Vitis vinifera VIT_07s0104g00410, Dienelactone hydrolase domain-containing protein

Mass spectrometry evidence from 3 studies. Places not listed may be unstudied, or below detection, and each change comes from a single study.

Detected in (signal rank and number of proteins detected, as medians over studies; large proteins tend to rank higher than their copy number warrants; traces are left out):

• leaf petiole  #410 of 3900 (1 study)
• leaf petiole (Vitis vinifera with Grapevine red blotch virus)  #440 of 4000 (1 study)
• young leaf (Vitis vinifera with Grapevine red blotch virus)  #580 of 2400 (1 study)
• young leaf  #600 of 2400 (1 study)
• berry skin (Vitis vinifera with Vitis berlandieri with Vitis riparia)  #430 of 1000 (1 study)
• leaf (Vitis vinifera with Grapevine red blotch virus)  #810 of 3000 (1 study)
• berry skin  #500 of 1000 (1 study)
• leaf  #900 of 2900 (1 study)

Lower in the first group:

• berry mesocarp of Niagara Rosada grapevine; veraison vs pre-veraison: 4× (n=3)
• berry mesocarp of Niagara Rosada grapevine; post-veraison vs pre-veraison: 3× (n=3)